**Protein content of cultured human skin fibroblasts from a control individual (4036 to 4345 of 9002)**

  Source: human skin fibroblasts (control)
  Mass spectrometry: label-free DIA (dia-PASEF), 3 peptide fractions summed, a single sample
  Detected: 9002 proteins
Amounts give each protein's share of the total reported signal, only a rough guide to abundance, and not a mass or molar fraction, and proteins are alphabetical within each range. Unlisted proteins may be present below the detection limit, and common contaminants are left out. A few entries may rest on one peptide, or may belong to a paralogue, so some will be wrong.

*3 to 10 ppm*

| gene | description |
| --- | --- |
| A0A0B4J203 | receptor protein-tyrosine kinase |
| AAR2 | Protein AAR2 homolog |
| AASDHPPT | L-aminoadipate-semialdehyde dehydrogenase-phosphopantetheinyl transferase |
| ACSF2 | Medium-chain acyl-CoA ligase ACSF2, mitochondrial |
| ADAM17 | Disintegrin and metalloproteinase domain-containing protein 17 |
| AFG2B | ATPase family gene 2 protein homolog B |
| AGPAT2 | 1-acyl-sn-glycerol-3-phosphate acyltransferase beta |
| AHCTF1 | Protein ELYS |
| AKAP11 | A-kinase anchor protein 11 |
| ALG13 | UDP-N-acetylglucosamine transferase subunit ALG13 |
| AMPH | Amphiphysin |
| AP3M2 | AP-3 complex subunit mu-2 |
| APC | Adenomatous polyposis coli protein |
| APPL1 | DCC-interacting protein 13-alpha |
| ARFGEF2 | Brefeldin A-inhibited guanine nucleotide-exchange protein 2 |
| ARHGAP22 | Rho GTPase-activating protein 22 |
| ARL15 | ADP-ribosylation factor-like protein 15 |
| ARMC1 | Armadillo repeat-containing protein 1 |
| ARMC6 | Armadillo repeat-containing protein 6 |
| ASCL4 | Achaete-scute homolog 4 |
| ASH2L | Set1/Ash2 histone methyltransferase complex subunit ASH2 |
| ATAD1 | Outer mitochondrial transmembrane helix translocase |
| ATF7IP | Activating transcription factor 7-interacting protein 1 |
| ATP8B2 | Phospholipid-transporting ATPase ID |
| ATP9B | Probable phospholipid-transporting ATPase IIB |
| AZI2 | 5-azacytidine-induced protein 2 |
| B3GAT3 | Galactosylgalactosylxylosylprotein 3-beta-glucuronosyltransferase 3 |
| BLOC1S6 | Biogenesis of lysosome-related organelles complex 1 subunit 6 |
| BORCS7 | BLOC-1-related complex subunit 7 |
| BRD4 | Bromodomain-containing protein 4 |
| BRD7 | Bromodomain-containing protein 7 |
| CAMKK2 | Calcium/calmodulin-dependent protein kinase kinase 2 |
| CCDC90B | Coiled-coil domain-containing protein 90B, mitochondrial |
| CCNY | Cyclin-Y |
| CCZ1B/CCZ1 | Vacuolar fusion protein CCZ1 homolog B |
| CDK2AP1 | Cyclin-dependent kinase 2-associated protein 1 |
| CDK9 | Cyclin-dependent kinase 9 |
| CEBPB | CCAAT/enhancer-binding protein beta |
| CEMIP2 | Cell surface hyaluronidase CEMIP2 |
| CEP170B | Centrosomal protein of 170 kDa protein B |
| CERS5 | Ceramide synthase 5 |
| CFAP20 | Cilia- and flagella-associated protein 20 |
| CFAP36 | Cilia- and flagella-associated protein 36 |
| CHCHD6 | MICOS complex subunit MIC25 |
| CHMP2B | Charged multivesicular body protein 2b |
| CLCN3 | H(+)/Cl(-) exchange transporter 3 |
| COG5 | Conserved oligomeric Golgi complex subunit 5 |
| CPT1A | Carnitine O-palmitoyltransferase 1, liver isoform |
| CREBBP | CREB-binding protein |
| CROCC | Rootletin |
| CTBP2 | C-terminal-binding protein 2 |
| CTBS | Di-N-acetylchitobiase |
| CUX1 | Homeobox protein cut-like 1 |
| DAP3 | Small ribosomal subunit protein mS29 |
| DBI | Acyl-CoA-binding protein |
| DERA | Deoxyribose-phosphate aldolase |
| DESI1 | Desumoylating isopeptidase 1 |
| DHRSX | Polyprenol dehydrogenase |
| DHX37 | Probable ATP-dependent RNA helicase DHX37 |
| DIP2A | Disco-interacting protein 2 homolog A |
| DLC1 | Rho GTPase-activating protein 7 |
| DNAJC8 | DnaJ homolog subfamily C member 8 |
| DNAL1 | Dynein axonemal light chain 1 |
| DPM1 | Dolichol-phosphate mannosyltransferase subunit 1 |
| DPY19L1 | Dpy-19 like C-mannosyltransferase 1 |
| DRAP1 | Dr1-associated corepressor |
| DSE | Dermatan-sulfate epimerase |
| DST | Dystonin |
| DYRK1A | Dual specificity tyrosine-phosphorylation-regulated kinase 1A |
| EDC3 | Enhancer of mRNA-decapping protein 3 |
| EEFSEC | Selenocysteine-specific elongation factor |
| EHHADH | Peroxisomal bifunctional enzyme |
| EIF1AD | Probable RNA-binding protein EIF1AD |
| ELL | RNA polymerase II elongation factor ELL |
| ELMOD2 | ELMO domain-containing protein 2 |
| ELP4 | Elongator complex protein 4 |
| ENOPH1 | Enolase-phosphatase E1 |
| ERCC6 | DNA excision repair protein ERCC-6 |
| ERMP1 | Endoplasmic reticulum metallopeptidase 1 |
| ESF1 | ESF1 homolog |
| ETFDH | Electron transfer flavoprotein-ubiquinone oxidoreductase, mitochondrial |
| FAAH | Fatty-acid amide hydrolase 1 |
| FAM83G | Protein FAM83G |
| FBLN5 | Fibulin-5 |
| FBXL18 | F-box/LRR-repeat protein 18 |
| FGFR1 | Fibroblast growth factor receptor 1 |
| FKBPL | FK506-binding protein-like |
| FMNL2 | Formin like 2 |
| FNBP1L | Formin-binding protein 1-like |
| FUT8 | Alpha-(1,6)-fucosyltransferase |
| GALNT1 | Polypeptide N-acetylgalactosaminyltransferase 1 |
| GCC1 | GRIP and coiled-coil domain-containing protein 1 |
| GDPD5 | Glycerophosphodiester phosphodiesterase domain-containing protein 5 |
| GEMIN2 | Gem-associated protein 2 |
| GFRA1 | GDNF family receptor alpha-1 |
| GGA2 | ADP-ribosylation factor-binding protein GGA2 |
| GOLPH3L | Golgi phosphoprotein 3 like |
| GRAMD1A | Protein Aster-A |
| GSTT1 | Glutathione S-transferase theta-1 |
| GSTT2/GSTT2B | Glutathione S-transferase theta-2 |
| GTPBP2 | GTP-binding protein 2 |
| HACD3 | Very-long-chain (3R)-3-hydroxyacyl-CoA dehydratase 3 |
| HMGB1P1 | High mobility group protein B1-like 1 |
| HOMER1 | Homer protein homolog 1 |
| HPF1 | Histone PARylation factor 1 |
| HSD17B8 | (3R)-3-hydroxyacyl-CoA dehydrogenase |
| HTT | Huntingtin |
| IER3IP1 | Immediate early response 3-interacting protein 1 |
| IFT57 | Intraflagellar transport protein 57 homolog |
| IRF2BP2 | Interferon regulatory factor 2-binding protein 2 |
| ISLR | Immunoglobulin superfamily containing leucine-rich repeat protein |
| ITPK1 | Inositol-tetrakisphosphate 1-kinase |
| JCHAIN | Immunoglobulin J chain |
| JUNB | Transcription factor JunB |
| JUP | Junction plakoglobin |
| KCNQ5 | Potassium voltage-gated channel subfamily KQT member 5 |
| KDM3B | Lysine-specific demethylase 3B |
| KIDINS220 | Kinase D-interacting substrate of 220 kDa |
| KIF4A | Chromosome-associated kinesin KIF4A |
| KRT7 | Keratin, type II cytoskeletal 7 |
| LACTB2 | Endoribonuclease LACTB2 |
| LARP4 | La-related protein 4 |
| LMBRD1 | Lysosomal cobalamin transport escort protein LMBD1 |
| LPCAT1 | Lysophosphatidylcholine acyltransferase 1 |
| LRCH1 | Leucine-rich repeat and calponin homology domain-containing protein 1 |
| LYRM1 | LYR motif-containing protein 1 |
| LYSMD1 | LysM and putative peptidoglycan-binding domain-containing protein 1 |
| LZTS2 | Leucine zipper putative tumor suppressor 2 |
| MACO1 | Macoilin |
| MACROD2 | ADP-ribose glycohydrolase MACROD2 |
| MAP3K2 | Mitogen-activated protein kinase kinase kinase 2 |
| MARK3 | MAP/microtubule affinity-regulating kinase 3 |
| MARS1 | Methionine--tRNA ligase, cytoplasmic |
| ME1 | NADP-dependent malic enzyme |
| MEGF6 | Multiple epidermal growth factor-like domains protein 6 |
| MFF | Mitochondrial fission factor |
| MIDEAS | Mitotic deacetylase-associated SANT domain protein |
| MKRN1 | E3 ubiquitin-protein ligase makorin-1 |
| MPO | Myeloperoxidase |
| MRAS | Ras-related protein M-Ras |
| MRGPRF | Mas-related G-protein coupled receptor member F |
| MRPL15 | Large ribosomal subunit protein uL15m |
| MRPL32 | Large ribosomal subunit protein bL32m |
| MRPL33 | Large ribosomal subunit protein bL33m |
| MRPL35 | Large ribosomal subunit protein bL35m |
| MRPL45 | Large ribosomal subunit protein mL45 |
| MRPS2 | Small ribosomal subunit protein uS2m |
| MRPS26 | Small ribosomal subunit protein mS26 |
| MSH2 | DNA mismatch repair protein Msh2 |
| MT-CO2 | Cytochrome c oxidase subunit 2 |
| MTA1 | Metastasis-associated protein MTA1 |
| MTCL2 | Microtubule cross-linking factor 2 |
| MTHFSD | Methenyltetrahydrofolate synthase domain-containing protein |
| MTIF2 | Translation initiation factor IF-2, mitochondrial |
| MYPN | Myopalladin |
| NCAM1 | Neural cell adhesion molecule 1 |
| NCLN | BOS complex subunit NCLN |
| NDUFA13 | NADH dehydrogenase [ubiquinone] 1 alpha subcomplex subunit 13 |
| NDUFA9 | NADH dehydrogenase [ubiquinone] 1 alpha subcomplex subunit 9, mitochondrial |
| NDUFAF1 | Complex I intermediate-associated protein 30, mitochondrial |
| NDUFB1 | NADH dehydrogenase [ubiquinone] 1 beta subcomplex subunit 1 |
| NDUFB2 | NADH dehydrogenase [ubiquinone] 1 beta subcomplex subunit 2, mitochondrial |
| NDUFB3 | NADH dehydrogenase [ubiquinone] 1 beta subcomplex subunit 3 |
| NFIX | Nuclear factor 1 X-type |
| NFKB1 | Nuclear factor NF-kappa-B p105 subunit |
| NFYC | Nuclear transcription factor Y subunit gamma |
| NGDN | Neuroguidin |
| NHP2 | H/ACA ribonucleoprotein complex subunit 2 |
| NIPBL | Nipped-B-like protein |
| NIPSNAP3A | Protein NipSnap homolog 3A |
| NLRP10 | NACHT, LRR and PYD domains-containing protein 10 |
| NPC2 | NPC intracellular cholesterol transporter 2 |
| NRF1 | Nuclear respiratory factor 1 |
| NSUN2 | RNA cytosine C(5)-methyltransferase NSUN2 |
| NUP205 | Nuclear pore complex protein Nup205 |
| OLFM1 | Olfactomedin 1 |
| OSBP | Oxysterol-binding protein 1 |
| PABPC4L | Polyadenylate-binding protein 4-like |
| PAK1IP1 | p21-activated protein kinase-interacting protein 1 |
| PALS1 | Protein PALS1 |
| PAPSS2 | Bifunctional 3'-phosphoadenosine 5'-phosphosulfate synthase 2 |
| PCDHGA11 | Protocadherin gamma-A11 |
| PCDHGB5 | Protocadherin gamma-B5 |
| PCM1 | Pericentriolar material 1 protein |
| PDCD6 | Programmed cell death protein 6 |
| PDF | Peptide deformylase, mitochondrial |
| PDXDC1 | Pyridoxal-dependent decarboxylase domain-containing protein 1 |
| PDZD8 | PDZ domain-containing protein 8 |
| PFDN4 | Prefoldin subunit 4 |
| PI4K2A | Phosphatidylinositol 4-kinase type 2-alpha |
| PLCB4 | 1-phosphatidylinositol 4,5-bisphosphate phosphodiesterase beta-4 |
| PNPLA2 | Patatin-like phospholipase domain-containing protein 2 |
| POMGNT1 | Protein O-linked-mannose beta-1,2-N-acetylglucosaminyltransferase 1 |
| PPP1R13L | RelA-associated inhibitor |
| PPP2R3A | Serine/threonine-protein phosphatase 2A regulatory subunit B'' subunit alpha |
| PPP4R3B | Serine/threonine-protein phosphatase 4 regulatory subunit 3B |
| PPT1 | Palmitoyl-protein thioesterase 1 |
| PRPF40A | Pre-mRNA-processing factor 40 homolog A |
| PRPSAP1 | Phosphoribosyl pyrophosphate synthase-associated protein 1 |
| PTAR1 | Protein prenyltransferase alpha subunit repeat-containing protein 1 |
| PTK2 | Focal adhesion kinase 1 |
| PTPRG | Receptor-type tyrosine-protein phosphatase gamma |
| PTPRK | Receptor-type tyrosine-protein phosphatase kappa |
| PTRH1 | Peptidyl-tRNA hydrolase |
| PYCR2 | Pyrroline-5-carboxylate reductase 2 |
| QNG1 | Queuosine 5'-phosphate N-glycosylase/hydrolase |
| RABGAP1 | Rab GTPase-activating protein 1 |
| RALGPS2 | Ras-specific guanine nucleotide-releasing factor RalGPS2 |
| RASA2 | Ras GTPase-activating protein 2 |
| RBBP5 | Retinoblastoma-binding protein 5 |
| RBKS | Ribokinase |
| RBM45 | RNA-binding protein 45 |
| RBM7 | RNA-binding protein 7 |
| RGPD6 | RANBP2 like and GRIP domain containing 6 |
| RHBDD1 | Rhomboid-related protein 4 |
| RICTOR | Rapamycin-insensitive companion of mTOR |
| RIN3 | Ras and Rab interactor 3 |
| RIPOR1 | Rho family-interacting cell polarization regulator 1 |
| RMND5A | E3 ubiquitin-protein transferase RMND5A |
| RNASEH2A | Ribonuclease H2 subunit A |
| RNF41 | E3 ubiquitin-protein ligase NRDP1 |
| RNPS1 | RNA-binding protein with serine-rich domain 1 |
| RP2 | Protein XRP2 |
| RPA2 | Replication protein A 32 kDa subunit |
| RPAIN | RPA-interacting protein |
| RPL37 | Large ribosomal subunit protein eL37 |
| RPP25L | Ribonuclease P protein subunit p25-like protein |
| SCARF2 | Scavenger receptor class F member 2 |
| SCD5 | Stearoyl-CoA desaturase 5 |
| SCLY | Selenocysteine lyase |
| SEC23B | Protein transport protein Sec23B |
| SEM1 | 26S proteasome complex subunit SEM1 |
| SEMA4C | Semaphorin-4C |
| SF3A2 | Splicing factor 3A subunit 2 |
| SH3BP1 | SH3 domain-binding protein 1 |
| SHOC2 | Leucine-rich repeat protein SHOC-2 |
| SIPA1 | Signal-induced proliferation-associated protein 1 |
| SIRT5 | NAD-dependent protein deacylase sirtuin-5, mitochondrial |
| SKIC2 | Superkiller complex protein 2 |
| SKIC8 | Superkiller complex protein 8 |
| SLC26A11 | Sodium-independent sulfate anion transporter |
| SLC39A7 | Zinc transporter SLC39A7 |
| SLC4A2 | Anion exchange protein 2 |
| SLC4A7 | Sodium bicarbonate cotransporter 3 |
| SLIT1 | Slit homolog 1 protein |
| SLMAP | Sarcolemmal membrane-associated protein |
| SLPI | Antileukoproteinase |
| SMARCA5 | SWI/SNF-related matrix-associated actin-dependent regulator of chromatin subfamily A member 5 |
| SMCHD1 | Structural maintenance of chromosomes flexible hinge domain-containing protein 1 |
| SOWAHC | Ankyrin repeat domain-containing protein SOWAHC |
| SPAG5 | Sperm-associated antigen 5 |
| SPAST | Spastin |
| SPG21 | Maspardin |
| STEAP2 | Metalloreductase STEAP2 |
| STIM1 | Stromal interaction molecule 1 |
| STK3 | Serine/threonine-protein kinase 3 |
| STX17 | Syntaxin-17 |
| STX2 | Syntaxin-2 |
| SUFU | Suppressor of fused homolog |
| SUGP2 | SURP and G-patch domain-containing protein 2 |
| SYNJ2 | Synaptojanin-2 |
| SYNRG | Synergin gamma |
| TACC2 | Transforming acidic coiled-coil-containing protein 2 |
| TAF4 | Transcription initiation factor TFIID subunit 4 |
| TAF9 | Transcription initiation factor TFIID subunit 9 |
| TARS3 | Threonine--tRNA ligase 2, cytoplasmic |
| TBK1 | Serine/threonine-protein kinase TBK1 |
| TBL1XR1 | TBL1X/Y related 1 |
| TENM2 | Teneurin-2 |
| TEP1 | Telomerase protein component 1 |
| TFG | Protein TFG |
| TFIP11 | Tuftelin-interacting protein 11 |
| TGFBR2 | TGF-beta receptor type-2 |
| TGOLN2 | Trans-Golgi network integral membrane protein 2 |
| THRAP3 | Thyroid hormone receptor-associated protein 3 |
| TIPRL | TIP41-like protein |
| TK1 | Thymidine kinase, cytosolic |
| TMEM106B | Transmembrane protein 106B |
| TMEM126A | Transmembrane protein 126A |
| TMOD1 | Tropomodulin-1 |
| TOR1AIP2 | Torsin-1A-interacting protein 2 |
| TP53BP2 | Apoptosis-stimulating of p53 protein 2 |
| TP53INP2 | Tumor protein p53-inducible nuclear protein 2 |
| TRIM26 | Tripartite motif-containing protein 26 |
| TSPAN9 | Tetraspanin-9 |
| TTC27 | Tetratricopeptide repeat protein 27 |
| TUBGCP3 | Gamma-tubulin complex component 3 |
| TYMS | Thymidylate synthase |
| UBE2F | NEDD8-conjugating enzyme UBE2F |
| ULBP2 | UL16-binding protein 2 |
| UMPS | Uridine 5'-monophosphate synthase |
| USP15 | Ubiquitin carboxyl-terminal hydrolase 15 |
| UTP15 | U3 small nucleolar RNA-associated protein 15 homolog |
| UTP3 | Something about silencing protein 10 |
| VPS13C | Intermembrane lipid transfer protein VPS13C |
| VPS53 | Vacuolar protein sorting-associated protein 53 homolog |
| WDR36 | WD repeat-containing protein 36 |
| WDR37 | WD repeat-containing protein 37 |
| WDR47 | WD repeat-containing protein 47 |
| WIPI1 | WD repeat domain phosphoinositide-interacting protein 1 |
| XIAP | E3 ubiquitin-protein ligase XIAP |
| XRCC1 | DNA repair protein XRCC1 |
| YLPM1 | YLP motif-containing protein 1 |
| YME1L1 | ATP-dependent zinc metalloprotease YME1L1 |
| ZBTB21 | Zinc finger and BTB domain-containing protein 21 |
| ZC3H14 | Zinc finger CCCH domain-containing protein 14 |
| ZC3H7B | Zinc finger CCCH domain-containing protein 7B |
| ZMYM4 | Zinc finger MYM-type protein 4 |
| ZNF384 | Zinc finger protein 384 |
| ZNF622 | Cytoplasmic 60S subunit biogenesis factor ZNF622 |